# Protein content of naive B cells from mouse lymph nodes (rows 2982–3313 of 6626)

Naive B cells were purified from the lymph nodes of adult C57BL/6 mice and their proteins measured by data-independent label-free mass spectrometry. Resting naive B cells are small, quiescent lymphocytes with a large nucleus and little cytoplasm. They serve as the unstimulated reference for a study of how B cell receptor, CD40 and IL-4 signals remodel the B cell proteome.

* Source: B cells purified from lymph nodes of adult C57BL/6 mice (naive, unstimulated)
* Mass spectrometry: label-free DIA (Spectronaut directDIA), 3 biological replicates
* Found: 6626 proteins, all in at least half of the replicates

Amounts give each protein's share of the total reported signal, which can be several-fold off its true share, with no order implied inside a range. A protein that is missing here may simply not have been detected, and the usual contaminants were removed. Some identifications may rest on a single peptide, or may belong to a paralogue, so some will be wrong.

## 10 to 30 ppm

| Gene | Protein name |
| --- | --- |
| Aarsd1 | Alanyl-tRNA editing protein Aarsd1 |
| Abhd17b | Alpha/beta hydrolase domain-containing protein 17B |
| Acad10 | Acyl-CoA dehydrogenase family member 10 |
| Acd | Adrenocortical dysplasia protein |
| Actl6b | Actin-like protein 6B |
| Adam10 | Disintegrin and metalloproteinase domain-containing protein 10 |
| Adi1 | Acireductone dioxygenase |
| Agpat1 | 1-acyl-sn-glycerol-3-phosphate acyltransferase alpha |
| Agpat3 | 1-acyl-sn-glycerol-3-phosphate acyltransferase gamma |
| Ahcyl1 | S-adenosylhomocysteine hydrolase-like protein 1 |
| Aida | Axin interactor, dorsalization-associated protein |
| Akt2 | RAC-beta serine/threonine-protein kinase |
| Aldh6a1 | Methylmalonate-semialdehyde/malonate-semialdehyde dehydrogenase [acylating], mitochondrial |
| Alg2 | Alpha-1,3/1,6-mannosyltransferase ALG2 |
| Anapc2 | Anaphase-promoting complex subunit 2 |
| Anapc4 | Anaphase-promoting complex subunit 4 |
| Anapc5 | Anaphase-promoting complex subunit 5 |
| Angel2 | Protein angel homolog 2 |
| Ap1s3 | AP-1 complex subunit sigma-3 |
| Ap2s1 | AP-2 complex subunit sigma |
| Arid4a | AT-rich interactive domain-containing protein 4A |
| Arid4b | AT-rich interactive domain-containing protein 4B |
| Asap1 | Arf-GAP with SH3 domain, ANK repeat and PH domain-containing protein 1 |
| Atad1 | Outer mitochondrial transmembrane helix translocase |
| Atad2 | ATPase family AAA domain-containing protein 2 |
| Ate1 | Arginyl-tRNA--protein transferase 1 |
| Atf7ip | Activating transcription factor 7-interacting protein 1 |
| Atp8a1 | Phospholipid-transporting ATPase IA |
| Atxn10 | Ataxin-10 |
| Atxn3 | Ataxin-3 |
| Aup1 | Lipid droplet-regulating VLDL assembly factor AUP1 |
| Bach2 | Transcription regulator protein BACH2 |
| Bcar3 | Breast cancer anti-estrogen resistance protein 3 homolog |
| Bloc1s5 | Biogenesis of lysosome-related organelles complex 1 subunit 5 |
| Bola1 | BolA-like protein 1 |
| Bola2 | BolA-like protein 2 |
| Braf | Serine/threonine-protein kinase B-raf |
| Brd8 | Bromodomain-containing protein 8 |
| Brox | BRO1 domain-containing protein BROX |
| Camk1d | Calcium/calmodulin-dependent protein kinase type 1D |
| Carm1 | Histone-arginine methyltransferase CARM1 |
| Casp3 | Caspase-3 |
| Cblb | E3 ubiquitin-protein ligase CBL-B |
| Ccdc134 | Coiled-coil domain-containing protein 134 |
| Ccnk | Cyclin-K |
| Ccz1 | Vacuolar fusion protein CCZ1 homolog |
| Cd81 | CD81 antigen |
| Cdc16 | Cell division cycle protein 16 homolog |
| Cdk5 | Cyclin-dependent kinase 5 |
| Cdk6 | Cyclin-dependent kinase 6 |
| Cebpz | CCAAT/enhancer-binding protein zeta |
| Chd1l | Chromodomain-helicase-DNA-binding protein 1-like |
| Chd7 | Chromodomain-helicase-DNA-binding protein 7 |
| Chm | Rab proteins geranylgeranyltransferase component A 1 |
| Chmp3 | Charged multivesicular body protein 3 |
| Clasp1 | CLIP-associating protein 1 |
| Cltb | Clathrin light chain B |
| Clybl | Citramalyl-CoA lyase, mitochondrial |
| Cnpy4 | Protein canopy homolog 4 |
| Cops7a | COP9 signalosome complex subunit 7a |
| Cops7b | COP9 signalosome complex subunit 7b |
| Coq6 | Ubiquinone biosynthesis monooxygenase COQ6, mitochondrial |
| Cpsf4 | Cleavage and polyadenylation specificity factor subunit 4 |
| Crtc2 | CREB-regulated transcription coactivator 2 |
| Cstf2t | Cleavage stimulation factor subunit 2 tau variant |
| Cul4a | Cullin-4A |
| Cyb5a | Cytochrome b5 |
| Daxx | Death domain-associated protein 6 |
| Dcaf7 | DDB1- and CUL4-associated factor 7 |
| Dcxr | L-xylulose reductase |
| Ddx20 | Probable ATP-dependent RNA helicase DDX20 |
| Ddx31 | ATP-dependent DNA helicase DDX31 |
| Ddx50 | ATP-dependent RNA helicase DDX50 |
| Ddx51 | ATP-dependent RNA helicase DDX51 |
| Dgka | Diacylglycerol kinase alpha |
| Dhfr | Dihydrofolate reductase |
| Dhx57 | Putative ATP-dependent RNA helicase DHX57 |
| Dnm3 | Dynamin-3 |
| Dock9 | Dedicator of cytokinesis protein 9 |
| Dyrk1a | Dual specificity tyrosine-phosphorylation-regulated kinase 1A |
| Eef1e1 | Eukaryotic translation elongation factor 1 epsilon-1 |
| Eif1ax | Eukaryotic translation initiation factor 1A, X-chromosomal |
| Eif2b1 | Translation initiation factor eIF2B subunit alpha |
| Eif2b2 | Translation initiation factor eIF2B subunit beta |
| Eipr1 | EARP and GARP complex-interacting protein 1 |
| Elf2 | ETS-related transcription factor Elf-2 |
| Eny2 | Transcription and mRNA export factor ENY2 |
| Epn1 | Epsin-1 |
| Ercc2 | General transcription and DNA repair factor IIH helicase subunit XPD |
| Ercc3 | General transcription and DNA repair factor IIH helicase/translocase subunit XPB |
| Exoc1 | Exocyst complex component 1 |
| Exoc2 | Exocyst complex component 2 |
| Exoc6 | Exocyst complex component 6 |
| Exoc7 | Exocyst complex component 7 |
| Exoc8 | Exocyst complex component 8 |
| Fam114a2 | Protein FAM114A2 |
| Fcsk | L-fucose kinase |
| Fech | Ferrochelatase, mitochondrial |
| Fgfr1op2 | FGFR1 oncogene partner 2 homolog |
| Fhl3 | Four and a half LIM domains protein 3 |
| Fn1 | Fibronectin |
| Fnbp4 | Formin-binding protein 4 |
| Fry | Protein furry homolog |
| Ftsj3 | pre-rRNA 2'-O-ribose RNA methyltransferase FTSJ3 |
| Gabpb2 | GA-binding protein subunit beta-2 |
| Galt | Galactose-1-phosphate uridylyltransferase |
| Gbp7 | Guanylate-binding protein 7 |
| Gigyf1 | GRB10-interacting GYF protein 1 |
| Gmds | GDP-mannose 4,6 dehydratase |
| Gne | Bifunctional UDP-N-acetylglucosamine 2-epimerase/N-acetylmannosamine kinase |
| Gnpnat1 | Glucosamine 6-phosphate N-acetyltransferase |
| Golga2 | Golgin subfamily A member 2 |
| Golgb1 | E9Golgi autoantigen, golgin subfamily b, macrogolgin 1 |
| Gpatch8 | G patch domain-containing protein 8 |
| Gsr | Glutathione reductase, mitochondrial |
| Gss | Glutathione synthetase |
| Gys1 | Glycogen [starch] synthase, muscle |
| H2ax | Histone H2AX |
| Hccs | Holocytochrome c-type synthase |
| Hdac3 | Histone deacetylase 3 |
| Hdac7 | Histone deacetylase 7 |
| Hltf | Helicase-like transcription factor |
| Hps1 | BLOC-3 complex member HPS1 |
| Hs1bp3 | HCLS1-binding protein 3 |
| Hycc1 | Hyccin |
| Ikbkg | NF-kappa-B essential modulator |
| Impdh1 | Inosine-5'-monophosphate dehydrogenase 1 |
| Inpp1 | Inositol polyphosphate 1-phosphatase |
| Irak3 | Interleukin-1 receptor-associated kinase 3 |
| Isy1 | Pre-mRNA-splicing factor ISY1 homolog |
| Itih3 | Inter-alpha-trypsin inhibitor heavy chain H3 |
| Kif21b | Kinesin-like protein KIF21B |
| Klc1 | Kinesin light chain 1 |
| Kmt2b | Histone-lysine N-methyltransferase 2B |
| Lage3 | EKC/KEOPS complex subunit Lage3 |
| Lamtor2 | Ragulator complex protein LAMTOR2 |
| Ldlrap1 | Low density lipoprotein receptor adapter protein 1 |
| Lgmn | Legumain |
| Lig1 | DNA ligase 1 |
| Lpcat3 | Lysophospholipid acyltransferase 5 |
| LRWD1 | Leucine-rich repeat and WD repeat-containing protein 1 |
| Ly75 | Lymphocyte antigen 75 |
| Ly86 | Lymphocyte antigen 86 |
| Lyar | Cell growth-regulating nucleolar protein |
| Mad2l1 | Mitotic spindle assembly checkpoint protein MAD2A |
| Map3k1 | Mitogen-activated protein kinase kinase kinase 1 |
| Map3k5 | Mitogen-activated protein kinase kinase kinase 5 |
| Mapkapk2 | MAP kinase-activated protein kinase 2 |
| Mapre2 | Microtubule-associated protein RP/EB family member 2 |
| Marcks | Myristoylated alanine-rich C-kinase substrate |
| Mau2 | MAU2 chromatid cohesion factor homolog |
| Mbd3 | Methyl-CpG-binding domain protein 3 |
| Mcm3ap | Germinal-center associated nuclear protein |
| Mdm1 | Nuclear protein MDM1 |
| Mecr | Enoyl-[acyl-carrier-protein] reductase, mitochondrial |
| Med14 | Mediator of RNA polymerase II transcription subunit 14 |
| Metap1 | Methionine aminopeptidase 1 |
| Mettl1 | tRNA (guanine-N(7)-)-methyltransferase |
| Mfn2 | Mitofusin-2 |
| Mga | MAX gene-associated protein |
| Mix23 | Protein MIX23 |
| Mmtag2 | Multiple myeloma tumor-associated protein 2 homolog |
| Morc2a | ATPase MORC2A |
| Mphosph10 | U3 small nucleolar ribonucleoprotein protein MPP10 |
| Mpi | Mannose-6-phosphate isomerase |
| Mrpl11 | Large ribosomal subunit protein uL11m |
| Mrpl39 | Large ribosomal subunit protein mL39 |
| Mrpl4 | Large ribosomal subunit protein uL4m |
| Mrpl46 | Large ribosomal subunit protein mL46 |
| Mrpl47 | Large ribosomal subunit protein uL29m |
| Mrpl9 | Large ribosomal subunit protein bL9m |
| Mrps23 | Small ribosomal subunit protein mS23 |
| Mrps31 | Small ribosomal subunit protein mS31 |
| Mrps5 | Small ribosomal subunit protein uS5m |
| Mrrf | Ribosome-recycling factor, mitochondrial |
| Mta1 | Metastasis-associated protein MTA1 |
| Mtmr6 | Phosphatidylinositol-3,5-bisphosphate 3-phosphatase MTMR6 |
| Mtnd1 | NADH-ubiquinone oxidoreductase chain 1 |
| Mtnd4 | NADH-ubiquinone oxidoreductase chain 4 |
| Mtss1 | Protein MTSS 1 |
| Mtx1 | Metaxin-1 |
| Mug1 | Murinoglobulin-1 |
| Mycbp | c-Myc-binding protein |
| Myl12a | Q6Myosin, light chain 12A, regulatory, non-sarcomeric |
| N4bp2 | F8NEDD4 binding protein 2 |
| Nadk2 | NAD kinase 2, mitochondrial |
| Napsa | Napsin-A |
| Ncstn | Nicastrin |
| Ndufb6 | NADH dehydrogenase [ubiquinone] 1 beta subcomplex subunit 6 |
| Neil1 | Endonuclease 8-like 1 |
| Ngly1 | Peptide-N(4)-(N-acetyl-beta-glucosaminyl)asparagine amidase |
| Nip7 | 60S ribosome subunit biogenesis protein NIP7 homolog |
| Nol11 | Nucleolar protein 11 |
| Nol9 | Polynucleotide 5'-hydroxyl-kinase NOL9 |
| Nsmaf | Protein FAN |
| Nsmce3 | Non-structural maintenance of chromosomes element 3 homolog |
| Nsmce4a | G3Non-structural maintenance of chromosomes element 4 |
| Nubp1 | Cytosolic Fe-S cluster assembly factor NUBP1 |
| Nudt3 | Diphosphoinositol polyphosphate phosphohydrolase 1 |
| Nup43 | Nucleoporin Nup43 |
| Nup58 | Nucleoporin p58/p45 |
| Oas3 | 2'-5'-oligoadenylate synthase 3 |
| Oasl1 | 2'-5'-oligoadenylate synthase-like protein 1 |
| Osbpl11 | Oxysterol-binding protein-related protein 11 |
| Osbpl9 | Oxysterol-binding protein-related protein 9 |
| Oxsm | 3-oxoacyl-[acyl-carrier-protein] synthase, mitochondrial |
| P01647 | Ig kappa chain V-V region HP 124E1 |
| P01670 | Ig kappa chain V-III region PC 6684 |
| P01864 | Ig gamma-2A chain C region secreted form |
| Pals2 | Protein PALS2 |
| Parg | Poly(ADP-ribose) glycohydrolase |
| Pcyt2 | Ethanolamine-phosphate cytidylyltransferase |
| Pdcl3 | Phosducin-like protein 3 |
| Pdhx | Pyruvate dehydrogenase protein X component, mitochondrial |
| Pdpk1 | 3-phosphoinositide-dependent protein kinase 1 |
| Pfkfb4 | 6-phosphofructo-2-kinase/fructose-2,6-bisphosphatase 4 |
| Phc2 | Polyhomeotic-like protein 2 |
| Phf14 | PHD finger protein 14 |
| Pigt | GPI-anchor transamidase component PIGT |
| Pip4k2c | Phosphatidylinositol 5-phosphate 4-kinase type-2 gamma |
| Pkn2 | Serine/threonine-protein kinase N2 |
| Pofut1 | GDP-fucose protein O-fucosyltransferase 1 |
| Pou2f2 | POU domain, class 2, transcription factor 2 |
| Ppcs | Phosphopantothenate--cysteine ligase |
| Prdm2 | A2A7PR domain containing 2, with ZNF domain |
| Proser1 | Proline and serine-rich protein 1 |
| Prune1 | Exopolyphosphatase PRUNE1 |
| Psmd10 | 26S proteasome non-ATPase regulatory subunit 10 |
| Qrsl1 | Glutamyl-tRNA(Gln) amidotransferase subunit A, mitochondrial |
| Rab30 | Ras-related protein Rab-30 |
| Rab8b | Ras-related protein Rab-8B |
| Rala | Ras-related protein Ral-A |
| Rapgef1 | A1Rap guanine nucleotide exchange factor (GEF) 1 |
| Rasa2 | Ras GTPase-activating protein 2 |
| Rassf5 | Ras association domain-containing protein 5 |
| Rbbp9 | Serine hydrolase RBBP9 |
| Rbck1 | RanBP-type and C3HC4-type zinc finger-containing protein 1 |
| Rbm33 | RNA-binding protein 33 |
| Rbm34 | RNA-binding protein 34 |
| Rbpj | Recombining binding protein suppressor of hairless |
| Rdh14 | Retinol dehydrogenase 14 |
| Reep5 | Receptor expression-enhancing protein 5 |
| Rnaseh2c | Ribonuclease H2 subunit C |
| Rnf2 | E3 ubiquitin-protein ligase RING2 |
| Rpa3 | Replication protein A 14 kDa subunit |
| Rpf2 | Ribosome production factor 2 homolog |
| Rpp40 | Ribonuclease P protein subunit p40 |
| Rps19bp1 | Active regulator of SIRT1 |
| Rptor | Regulatory-associated protein of mTOR |
| Rrp8 | Ribosomal RNA-processing protein 8 |
| Rsbn1l | D3Z0Round spermatid basic protein 1-like |
| Rtf2 | Replication termination factor 2 |
| Rtn4 | Reticulon-4 |
| Rubcn | Run domain Beclin-1-interacting and cysteine-rich domain-containing protein |
| Sap30bp | SAP30-binding protein |
| Scamp2 | Secretory carrier-associated membrane protein 2 |
| Scyl2 | SCY1-like protein 2 |
| Sec11c | Signal peptidase complex catalytic subunit SEC11C |
| Serpinf1 | Pigment epithelium-derived factor |
| Sh3glb2 | Endophilin-B2 |
| Shc1 | SHC-transforming protein 1 |
| Sirt2 | NAD-dependent protein deacetylase sirtuin-2 |
| Slc12a6 | Solute carrier family 12 member 6 |
| Slc15a4 | Solute carrier family 15 member 4 |
| Slc27a4 | Long-chain fatty acid transport protein 4 |
| Slirp | SRA stem-loop-interacting RNA-binding protein, mitochondrial |
| Slu7 | Pre-mRNA-splicing factor SLU7 |
| Slx9 | Ribosome biogenesis protein SLX9 homolog |
| Smyd5 | Protein-lysine N-trimethyltransferase SMYD5 |
| Snx8 | Sorting nexin-8 |
| Soat1 | Sterol O-acyltransferase 1 |
| Sp1 | Transcription factor Sp1 |
| Sp3 | Transcription factor Sp3 |
| Spryd4 | SPRY domain-containing protein 4 |
| Srd5a3 | Polyprenal reductase |
| Srek1 | Splicing regulatory glutamine/lysine-rich protein 1 |
| Stk11ip | Serine/threonine-protein kinase 11-interacting protein |
| Stx8 | Syntaxin-8 |
| Syngr2 | Synaptogyrin-2 |
| Taf2 | Transcription initiation factor TFIID subunit 2 |
| Taf9b | Transcription initiation factor TFIID subunit 9B |
| Tars2 | Threonine--tRNA ligase, mitochondrial |
| Tbc1d9b | TBC1 domain family member 9B |
| Tbcc | Tubulin-specific chaperone C |
| Tbpl1 | TATA box-binding protein-like 1 |
| Tbrg4 | FAST kinase domain-containing protein 4 |
| Thbs1 | Thrombospondin-1 |
| Timm13 | Mitochondrial import inner membrane translocase subunit Tim13 |
| Timm17b | Mitochondrial import inner membrane translocase subunit Tim17-B |
| Tle3 | Transducin-like enhancer protein 3 |
| Tln2 | Talin-2 |
| Tm9sf4 | Transmembrane 9 superfamily member 4 |
| Tmem33 | Transmembrane protein 33 |
| Tp53rkb | EKC/KEOPS complex subunit Tp53rkb |
| Tprg1l | Tumor protein p63-regulated gene 1-like protein |
| Trabd | TraB domain-containing protein |
| Trappc13 | Trafficking protein particle complex subunit 13 |
| Trappc4 | Trafficking protein particle complex subunit 4 |
| Trappc6b | Trafficking protein particle complex subunit 6B |
| Trim21 | E3 ubiquitin-protein ligase TRIM21 |
| Trmt1 | tRNA (guanine(26)-N(2))-dimethyltransferase |
| Tuba1c | Tubulin alpha-1C chain |
| Txndc12 | Thioredoxin domain-containing protein 12 |
| Ube2o | (E3-independent) E2 ubiquitin-conjugating enzyme UBE2O |
| Ubfd1 | Ubiquitin domain-containing protein UBFD1 |
| Ubl7 | Ubiquitin-like protein 7 |
| Ubr7 | Putative E3 ubiquitin-protein ligase UBR7 |
| Ufc1 | Ubiquitin-fold modifier-conjugating enzyme 1 |
| Uimc1 | BRCA1-A complex subunit RAP80 |
| Unc119b | Protein unc-119 homolog B |
| Urod | Uroporphyrinogen decarboxylase |
| Utp3 | Something about silencing protein 10 |
| Vps28 | Vacuolar protein sorting-associated protein 28 homolog |
| Vps53 | Vacuolar protein sorting-associated protein 53 homolog |
| Wdr11 | WD repeat-containing protein 11 |
| Wdr76 | WD repeat-containing protein 76 |
| Wdr77 | Methylosome protein WDR77 |
| Wiz | Protein Wiz |
| Wrnip1 | ATPase WRNIP1 |
| Xpnpep3 | Xaa-Pro aminopeptidase 3 |
| Xpo6 | Exportin-6 |
| Ythdc1 | YTH domain-containing protein 1 |
| Zbtb2 | Q3V3Zinc finger and BTB domain containing 2 |
| Zfyve26 | Zinc finger FYVE domain-containing protein 26 |
| Zmat2 | Zinc finger matrin-type protein 2 |
| Zmiz1 | Zinc finger MIZ domain-containing protein 1 |
| Zmynd11 | Zinc finger MYND domain-containing protein 11 |
| Znf143 | Zinc finger protein 143 |
| Znf148 | Zinc finger protein 148 |
| Znf326 | DBIRD complex subunit ZNF326 |
| Znf830 | Zinc finger protein 830 |
| Znfx1 | NFX1-type zinc finger-containing protein 1 |